Mocs2A, Molybdopterin synthase sulfur carrier subunit in Drosophila melanogaster

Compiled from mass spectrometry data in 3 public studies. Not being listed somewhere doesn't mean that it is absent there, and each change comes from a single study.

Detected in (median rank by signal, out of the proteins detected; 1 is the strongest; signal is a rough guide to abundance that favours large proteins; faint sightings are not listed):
• preblastoderm embryo extract [no. 1300 of 2500 (1 study)]
• testis [no. 2700 of 5700 (1 study)]
• prepupa [no. 4400 of 6900 (1 study)]